# Caenorhabditis elegans Protein lin-41 (lin-41) [Q9U489]

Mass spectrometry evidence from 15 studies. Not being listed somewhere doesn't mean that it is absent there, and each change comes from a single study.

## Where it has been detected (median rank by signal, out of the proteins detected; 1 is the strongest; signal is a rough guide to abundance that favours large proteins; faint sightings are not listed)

• gonad — no. 1200 of 2500 (1 study)
• whole animal — no. 1800 of 5500 (2 studies, 1700 to 1900)
• gravid adult — no. 1500 of 3400 (1 study)
• whole body — no. 2000 of 5100 (5 studies, 870 to 3400)
• whole organism — no. 2400 of 4800 (4 studies, 1100 to 3600)
• young adult — no. 3000 of 5400 (1 study)

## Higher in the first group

• vhl-1(ok161) mutant vs wild type — young adult Caenorhabditis elegans worms — 2.1× (n=3)
• cisplatin (300 ug/ml, 6 h) vs untreated — 1-day-old adult Caenorhabditis elegans wild-type worms — 1.7× (n=4)

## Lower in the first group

• day 6 vs day 0, wild type — insoluble protein aggregates from Caenorhabditis elegans — 21× (n=3)
• ufd-3 mutant vs wild type — whole Caenorhabditis elegans worms — 1.7× (n=3)
• day 5 vs day 1 of adulthood, wild type — whole adult C. elegans worms — 5.1× (n=4)
• day 15 vs day 1 of adulthood, wild type — whole adult C. elegans worms — 1.9× (n=4)
• adult day 12 vs adult day 2, both control RNAi — whole adult Caenorhabditis elegans worms fed E. coli HT115 — 1.8× (n=5)
• metformin (100 mM) vs untreated, in wild-type worms — whole wild-type Caenorhabditis elegans worms grown on E. coli — 1.8× (n=3)

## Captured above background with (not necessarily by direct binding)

• UV-crosslinked vs non-crosslinked oligo(dT) capture, wild type — oligo(dT) pull-downs from young adult wild-type Caenorhabditis elegans worms — 8× (n=2)
• UV-crosslinked vs non-crosslinked oligo(dT) capture, vhl-1(ok161) mutant — oligo(dT) pull-downs from young adult vhl-1(ok161) mutant Caenorhabditis elegans worms — 59× (n=2)